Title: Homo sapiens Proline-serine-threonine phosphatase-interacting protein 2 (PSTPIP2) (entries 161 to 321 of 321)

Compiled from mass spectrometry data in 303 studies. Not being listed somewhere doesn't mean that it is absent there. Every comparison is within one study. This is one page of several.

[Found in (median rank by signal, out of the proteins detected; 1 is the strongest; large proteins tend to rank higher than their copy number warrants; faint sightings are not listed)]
- peripheral blood AML blasts | no. 3700 of 5500 (1 study)
- cancer-associated fibroblasts | no. 4100 of 6700 (2 studies, 3700 to 4600)
- aortic endothelial cells | no. 4700 of 8600 (1 study)
- T-REx-293 cells | no. 4800 of 8900 (1 study)
- foreskin fibroblasts | no. 4300 of 7200 (1 study)
- MCF7 and T47D cells | no. 4400 of 7400 (1 study)
- GP2d cells | no. 4000 of 6200 (1 study)
- HEK293 Flp-In cells | no. 4700 of 8400 (1 study)
- N/TERT-1 keratinocytes | no. 4300 of 6900 (1 study)
- cholangiocytes | no. 4500 of 7500 (1 study)
- U-937 cells | no. 4000 of 5800 (1 study)
- SW620 cells | no. 4700 of 7900 (1 study)
- HEK293T cells | no. 4700 of 8100 (9 studies, middle half 3900 to 5000)
- HUVEC | no. 4900 of 8500 (3 studies, 3200 to 5500)
- MDA-MB-468 cells | no. 5600 of 11000 (1 study)
- hESC-derived organoids | no. 4600 of 7200 (1 study)
- iPSC-derived neuronal cells | no. 4800 of 7600 (1 study)
- Flp-In 293 cells | no. 4800 of 7700 (1 study)
- SW480 cells | no. 5100 of 8500 (3 studies, 1700 to 5200)
- cardiac endothelial cells | no. 5100 of 8400 (1 study)
- A375 cells | no. 5200 of 9000 (1 study)
- QBI-293 cells | no. 4600 of 7000 (1 study)
- T24 cells | no. 4900 of 7700 (2 studies, 3100 to 6700)
- glioma stem cells | no. 5200 of 8500 (2 studies, 4600 to 5700)
- MEL202 R625G-DEG cells | no. 5000 of 7900 (1 study)
- SK-MEL-147 cells | no. 5100 of 8000 (1 study)
- Mast97 cells | no. 5300 of 8700 (1 study)
- MCF7 cells | no. 5000 of 7800 (5 studies, 3400 to 5500)
- HT-1080 cells | no. 5500 of 8900 (1 study)
- KCNR cells | no. 5400 of 8700 (1 study)
- Huh7 cells | no. 5500 of 9000 (2 studies, 3900 to 7100)
- SH-SY5Y cells | no. 5500 of 8700 (3 studies, 5100 to 5700)
- SK-MEL-28 cells | no. 6200 of 11000 (1 study)
- LS1034 cells | no. 5300 of 7900 (1 study)
- ARPE-19 cells | no. 5500 of 8300 (1 study)
- Flp-In T-REx 293 cells | no. 5500 of 8300 (1 study)
- blood outgrowth endothelial cells | no. 5500 of 8300 (1 study)
- NALM-6 cells | no. 5600 of 8100 (1 study)
- Merkel cell carcinoma xenograft tumor (Homo sapiens with Mus musculus) | no. 6400 of 11000 (1 study)
- prostate cancer cells | no. 6100 of 9600 (1 study)
- colorectal tumor | no. 6200 of 10000 (1 study)
- U2OS cells | no. 5900 of 8700 (3 studies, 4200 to 6500)
- 1321N1 cells | no. 6900 of 11000 (1 study)

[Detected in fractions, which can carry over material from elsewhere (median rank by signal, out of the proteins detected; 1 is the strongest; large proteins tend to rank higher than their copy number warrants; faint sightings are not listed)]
- blood plasma, depleted of abundant proteins | no. 300 of 3500 (2 studies, 220 to 370)
- platelets, secretome | no. 280 of 1900 (1 study)
- blood plasma, extracellular vesicles | no. 710 of 2500 (3 studies, 290 to 770)
- IMR-90 cells, insoluble fraction | no. 1600 of 7300 (1 study)

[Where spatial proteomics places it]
- cytoplasm | MRC-5 cells, fibroblasts

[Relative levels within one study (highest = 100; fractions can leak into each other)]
- pleura cancer cell lines 100, breast cancer cell lines 52, large intestine cancer cell lines 49, thyroid cancer cells 48, down to skin cancer cell lines 16
- HCC1954 cells 100, HCC1187 cells 84, SK-BR-3 cells 68, BT-549 cells 64, down to HCC1937 cells 40
- HCC1143 cells 100, HCC38 cells 98, T47D cells 97, HCC1419 cells 69, down to BT-20 cells 29
- embryoid bodies 100, foreskin fibroblasts 58, embryonic stem cells 29
- SET-2 cells 100, HEL92.1.7 cells 81, ME-1 cells 76, UT-7 cells 73, down to RS4;11 cells 3
- NALM-16 cells 100, LC4-1 cells 94, TMD5 cells 76, TALL-104 cells 64, down to Kasumi-2 cells 4
- SK-N-AS cells 100, HEK293T cells 78, CAL-33 cells 37, Jurkat cells 35
- K562 cells 100, A431 cells 51, LPS141 cells 29, SK-MEL-147 cells 22, down to NCI-H2030 cells 9
- Huh-6 cells 100, PLC/PRF/5 cells 28, SNU-182 cells 10, PH5CH-LTm cells 3, down to HepG2 cells 1

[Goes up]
- EBV infection (7 days) vs uninfected [primary B cells isolated from human peripheral blood and cultured]: 1.7× (n=3)
- EBV infection (14 days) vs uninfected [primary B cells isolated from human peripheral blood and cultured]: 2.7× (n=3)
- EBV infection (28 days) vs uninfected [primary B cells isolated from human peripheral blood and cultured]: 2.7× (n=3)
- tazemetostat vs DMSO, wild-type HIV-1 infection [human CD4+ T cells infected in vitro with wild-type HIV-1]: 1.9× (n=6)
- embryoid bodies vs iPSCs [embryoid bodies differentiated from human hi12 iPSCs vs human hi12 induced pluripotent stem cells]: 1.7× (n=3)
- embryoid body differentiation vs undifferentiated stem cells [embryoid bodies differentiated from human HS980 embryonic stem cells vs human HS980 embryonic stem cells]: 3.4× (n=3)
- doxycycline-induced EWSR1-ERG knockdown vs untreated [human EW-3 Ewing sarcoma cells with doxycycline-inducible EWSR1-ERG shRNA]: 1.6× (n=3)
- YRDC knockdown vs control knockdown, both in high threonine medium [human GSC456 glioblastoma stem cells]: 1.3× (n=4)
- BRG1 knockout after 8 months vs early time point [human HCT116 colorectal cancer cells]: 2.2× (n=2)
- MG132 vs DMSO in complete medium [human HEK293T cells]: 1.7× (n=4)
- MG132 vs DMSO in cysteine-free medium [human HEK293T cells]: 1.6× (n=4)
- venetoclax-azacitidine resistant subline vs parental [human HL-60 acute myeloid leukemia cells]: 1.7× (n=4)
- ionizing radiation-induced senescence vs proliferating cells [human hTERT RPE-1 retinal pigment epithelial cells]: 3.2× (n=4)
- replicative senescent vs proliferative [NP-40-insoluble fraction of human IMR90 lung fibroblasts]: 1.7× (n=4)
- replicative senescent vs proliferative, both ATP-supplemented [NP-40-insoluble fraction of human IMR90 lung fibroblasts]: 1.7× (n=4)
- replicative senescent vs proliferative [NP-40-soluble fraction of human IMR90 lung fibroblasts]: 1.9× (n=4)
- replicative senescent vs proliferative [total lysate of human IMR90 lung fibroblasts]: 1.6× (n=4)
- Inflachromene (5 days) vs untreated [proliferative early-passage human IMR90 lung fibroblasts]: 1.7× (n=3)
- induced hepatocytes vs iPSCs, both control [induced hepatocytes differentiated from human iPSCs in culture vs human induced pluripotent stem cells]: quantified only in iHep control (n=5)
- day 2 vs day 0 of neuronal differentiation [H9 human embryonic stem cells differentiating into induced neurons by NGN2 induction]: 1.6× (n=2)
- day 4 vs day 0 of neuronal differentiation [H9 human embryonic stem cells differentiating into induced neurons by NGN2 induction]: 2.1× (n=2)
- day 6 vs day 0 of neuronal differentiation [H9 human embryonic stem cells differentiating into induced neurons by NGN2 induction]: 2.2× (n=2)
- day 8 vs day 0 of neuronal differentiation [H9 human embryonic stem cells differentiating into induced neurons by NGN2 induction]: 1.7× (n=2); this study has 2 more such comparisons
- iPSC-derived endothelial cells (day 21) vs undifferentiated iPSCs [human iPSC-derived endothelial cells vs human induced pluripotent stem cells]: quantified only in iEC (n=3)
- day 17 of differentiation vs day 0 [human induced pluripotent stem cells differentiated into keratinocytes in culture]: 5.5× (n=5)
- IFNγ plus LPS (48 h) vs untreated [macrophages differentiated from human induced pluripotent stem cells]: quantified only in M1 IFNγ+LPS (n=3)
- IFNγ plus LPS vs IL-4 (48 h) [macrophages differentiated from human induced pluripotent stem cells]: 6.6× (n=3)
- LPS (6 h) vs unstimulated [human iPSC-derived macrophages (KOLF2 line) differentiated in culture]: 1.7× (n=3)
- LPS (24 h) vs unstimulated [human iPSC-derived macrophages (KOLF2 line) differentiated in culture]: 1.7× (n=3)
- LPS (100 ng/ml, 24 h) vs untreated [human iPSC-derived microglia from healthy control lines]: 3.3× (n=2, technical repeats)
- day 4 of differentiation vs day 0 iPSCs [human Ff-I01 iPSCs differentiated into hepatocyte-like cells in 2D culture]: 1.9× (n=2)
- day 9 of differentiation vs day 0 iPSCs [human Ff-I01 iPSCs differentiated into hepatocyte-like cells in 2D culture]: 2.6× (n=3)
- day 11 of differentiation vs day 0 iPSCs [human Ff-I01 iPSCs differentiated into hepatocyte-like cells in 2D culture]: 2.3× (n=3)
- day 13 of differentiation vs day 0 iPSCs [human Ff-I01 iPSCs differentiated into hepatocyte-like cells in 2D culture]: 1.6× (n=3)
- day 21 of differentiation vs day 0 iPSCs [human Ff-I01 iPSCs differentiated into hepatocyte-like cells in 2D culture]: 4.2× (n=3)
- PMA vs untreated, in SNORD98-inactivated cells [human K562 cells with SNORD98 gene inactivated]: quantified only in SNORD98 KO PMA (n=4)
- palbociclib (7 days) vs DMSO, in serum-containing medium [human MDA-MB-231 breast cancer cells]: 1.7× (n=2)
- palbociclib (7 days) vs DMSO, serum-free medium for the last 24 h [human MDA-MB-231 breast cancer cells]: 1.5× (n=3)
- interferon gamma (M1 polarisation) vs M-CSF-only control [surface proteins of human monocyte-derived macrophages differentiated in culture from CD14+ blood monocytes]: 2.7× (n=2)
- M1 polarization (LPS + IFN-gamma) vs M2 polarization (IL-4 + IL-13) [in vitro polarized macrophages derived from blood monocytes of healthy donors]: 2.2× (n=3)
- day 10 vs day 1 of differentiation, with IGF1 [primary human myotubes differentiated in culture from skeletal muscle myoblasts in serum-free medium]: 2.7× (n=4)
- IFN-γ (24 h) vs no IFN-γ, both with negative control siRNA [human NCI-H1944 lung adenocarcinoma cells]: 1.6× (n=3)
- IFN-γ (48 h) vs no IFN-γ, both with negative control siRNA [human NCI-H1944 lung adenocarcinoma cells]: 2.1× (n=3)
- IFN-γ (24 h) vs no IFN-γ, both with PTP4A1 siRNA [human NCI-H1944 lung adenocarcinoma cells]: 1.6× (n=3)
- IFN-γ (48 h) vs no IFN-γ, both with PTP4A1 siRNA [human NCI-H1944 lung adenocarcinoma cells]: 2.1× (n=3)
- EZH2 inhibitor vs DMSO [human OCI-Ly18 diffuse large B cell lymphoma cells]: 11× (n=4)
- DOT1L inhibitor plus EZH2 inhibitor vs DMSO [human OCI-Ly18 diffuse large B cell lymphoma cells]: 2.6× (n=4)
- palbociclib 6 days vs 2 days [human RPE1 cells arrested in G1 with palbociclib]: 1.5× (n=3)
- differentiation for 10 days vs undifferentiated, wild type [human SH-SY5Y neuroblastoma cells]: 1.9× (n=3)
- SW620 vs SW480 cells [human SW620 colorectal adenocarcinoma cells vs human SW480 colorectal adenocarcinoma cells]: 1.5× (n=3)
- chronic vs acute stimulation at day 6 [in vitro stimulated primary human T cells]: 3.3× (n=3)
- chronic vs acute stimulation at day 8 [in vitro stimulated primary human T cells]: 8.1× (n=3)
- M1-like polarization (IFN-gamma + LPS) vs M0 macrophages [PMA-differentiated human THP-1 macrophages]: 2.4× (n=3)
- Nutlin-3a (24 h) vs DMSO, in parental cells [human U2OS osteosarcoma cells]: 2.5× (n=10)
- Nutlin-3a (24 h) vs DMSO, in RFX7 knock-out cells [human U2OS osteosarcoma cells]: 2.9× (n=10)
- olaparib vs DMSO, both ARH3 knockout with 90 min H2O2 [chromatin fraction of human U2OS ARH3 knockout cells]: 2.5× (n=4)
- reconditioning with whole blood vs decellularized [tissue-engineered human veins]: 5.2× (n=15)

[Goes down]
- 22Rv1 prostate cancer cells vs benign RWPE-1 cells, both in MEM [human 22Rv1 prostate cancer cells vs human RWPE-1 benign prostate epithelial cells]: 1.6× (n=3)
- gefitinib (48 h) vs untreated, both with BCL6 siRNA [human A431 epidermoid carcinoma cells]: 1.5× (n=3)
- osteogenic induction for 14 days vs growth medium (day 0), mock control cells [human ASC/TERT1 adipose-derived mesenchymal stem cells carrying an empty vector]: 3.5× (n=3)
- osteogenic induction for 14 days vs growth medium (day 0), control shRNA cells [human ASC/TERT1 adipose-derived mesenchymal stem cells carrying a control shRNA vector]: 5× (n=3)
- differentiated cells vs stem cells [differentiated epithelial cells of human colon organoids grown in vitro vs stem cells of human colon organoids grown in vitro]: 1.6× (n=3)
- FBL knockdown vs scrambled control, 96 h [cultured human cells]: 1.3× (n=3)
- iPSC 201B7 vs parental dermal fibroblasts [human induced pluripotent stem cells 201B7 vs human dermal fibroblasts HDF1388 in culture]: 8.3× (n=3)
- day 60 vs day 5 of maturation, wild type [human iPSC-derived cardiomyocytes]: 3.3× (n=3)
- day 60 vs day 5 of maturation, cTnC D65A mutant [human iPSC-derived cardiomyocytes]: 3.4× (n=3)
- differentiation day 3 (72 h) vs proliferating myoblasts (day -1) [immortalized human KM155C25 skeletal muscle satellite cells]: 1.5× (n=3)
- differentiation day 4 (96 h) vs proliferating myoblasts (day -1) [immortalized human KM155C25 skeletal muscle satellite cells]: 1.7× (n=3)
- LNCaP prostate cancer cells vs benign RWPE-1 cells, both in MEM [human LNCaP prostate cancer cells vs human RWPE-1 benign prostate epithelial cells]: quantified only in RWPE-1 MEM (n=3)
- M2 macrophages vs monocytes [monocyte-derived myeloid cells from healthy human blood donors vs monocytes from healthy human blood donors]: 3.4× (n=3)
- M2a vs M1 polarization, both in 2D culture [human macrophages cultured on type I collagen]: 8.4× (n=2)
- M2a vs M1 polarization, both in 3D collagen gel [human macrophages cultured on type I collagen]: 17× (n=2)
- TGF-β1 (10 days) vs untreated [human MCF10A cells]: 1.4× (n=2)
- long-term estrogen-deprived (LTED) vs parental, both serum-starved and unstimulated [human MCF7 breast cancer cells]: 3.5× (n=3)
- long-term estrogen-deprived (LTED) cells in their own estrogen-free medium vs parental cells in normal medium [human MCF7 breast cancer cells]: 3× (n=3)
- long-term estrogen deprivation vs parental regular medium [human MCF7 breast cancer cells]: 3.1× (n=3)
- radioresistant vs parental (radiosensitive) [human MDA-MB-231 triple-negative breast cancer cells]: 6× (n=3)
- CAF-induced MDSC vs immature dendritic cells [monocyte-derived myeloid cells from healthy human blood donors]: 2.6× (n=3)
- PC3 prostate cancer cells vs benign RWPE-1 cells, both in MEM [human PC3 prostate cancer cells vs human RWPE-1 benign prostate epithelial cells]: quantified only in RWPE-1 MEM (n=3)
- day 3 vs day 0 of neuronal induction, 2D culture [human ReNcell neural stem cells differentiated into neurons]: 1.8× (n=2)
- day 8 vs day 0 of neuronal induction, 2D culture [human ReNcell neural stem cells differentiated into neurons]: 2.9× (n=2)
- day 18 vs day 0 of neuronal induction, 2D culture [human ReNcell neural stem cells differentiated into neurons]: 2× (n=2)
- day 8 vs day 0 of neuronal induction, 3D culture [human ReNcell neural stem cells differentiated into neurons]: 1.6× (n=2)
- day 18 vs day 0 of neuronal induction, 3D culture [human ReNcell neural stem cells differentiated into neurons]: 1.7× (n=2)
- PMA-differentiated M0 macrophages vs undifferentiated THP-1 monocytes [PMA-differentiated human THP-1 macrophages vs human THP-1 cells]: 1.8× (n=3)
- prostratin vs untreated [human U937 promonocytic cells]: 2× (n=3)

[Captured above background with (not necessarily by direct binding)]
- PSMA4-BirA* pull-down vs BirA* alone [streptavidin pull-downs from human HEK293T (Flp-In T-REx 293) cells with tetracycline-induced expression of the biotin ligase BirA*, grown with biotin]: 2.5× (n=4)
- VPS72 antibody IP vs GFP antibody IP [native mononucleosome chromatin immunoprecipitates from human HEK293T cells]: quantified only in VPS72 IP (n=2)

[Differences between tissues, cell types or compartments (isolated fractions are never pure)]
- nucleus vs cytosol, resting cells [Homo sapiens CD4+ T cells]: 4.9× lower (n=3)
- membrane/organelle fraction vs cytosol, resting cells [Homo sapiens CD4+ T cells]: 2.8× lower (n=3)
- foreskin fibroblasts vs HS980 embryonic stem cells [Homo sapiens]: 2× higher (n=3)

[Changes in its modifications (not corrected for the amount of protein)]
- K299 ubiquitination (GlyGly on lysine) (Q9H939): 3-IB-PP1 (5 min) vs DMSO [human TMD8 B-cell lymphoma cells expressing analog-sensitive CSK-T266G]: 20× higher (n=3)
- K299 ubiquitination (GlyGly on lysine) (Q9H939): 3-IB-PP1 (15 min) vs DMSO [human TMD8 B-cell lymphoma cells expressing analog-sensitive CSK-T266G]: 9.6× higher (n=3)
- K74 acetylation (Q9H939): HDAC3 knockout with catalytically inactive HDAC3 vs wild type [human HAP1 cells]: 1.4× lower (n=3)
- Y267 phosphotyrosine (Q9H939): CRP-XL (10 µg/ml, 5 min) vs resting [washed blood platelets from healthy adult volunteers]: 1.7× lower (n=5)
- Y267 tyrosine phosphorylation (Q9H939): 3-IB-PP1 (15 min) vs DMSO [human TMD8 B-cell lymphoma cells expressing analog-sensitive CSK-T266G]: 6.7× higher (n=2)
- Y267 tyrosine phosphorylation (Q9H939): 3-IB-PP1 (120 min) vs DMSO [human TMD8 B-cell lymphoma cells expressing analog-sensitive CSK-T266G]: 25× higher (n=2)
- Y267 tyrosine phosphorylation (Q9H939): CSK inhibitor (15 min) vs DMSO [human TMD8 B-cell lymphoma cells]: 5.6× higher (n=3)
- Y267 tyrosine phosphorylation (Q9H939): CSK inhibitor (120 min) vs DMSO [human TMD8 B-cell lymphoma cells]: 13× higher (n=3)
- Y288 phosphotyrosine (Q9H939): CRP-XL (10 µg/ml, 5 min) vs resting [washed blood platelets from healthy adult volunteers]: 2.7× higher (n=5)
- Y288 phosphotyrosine (Q9H939): BTK L528W vs wild-type BTK, both DMSO-treated [human TMD8 lymphoma cells expressing BTK]: 1.4× lower (n=2)
- Y288 phosphotyrosine (Q9H939): pirtobrutinib vs DMSO in wild-type BTK cells [human TMD8 lymphoma cells expressing BTK]: 1.3× lower (n=2)
- Y288 phosphotyrosine (Q9H939): pirtobrutinib vs DMSO in BTK L528W cells [human TMD8 lymphoma cells expressing BTK]: 1.3× lower (n=3)
- Y329 phosphotyrosine (Q9H939): CRP-XL (10 µg/ml, 5 min) vs resting [washed blood platelets from healthy adult volunteers]: 2.1× higher (n=5)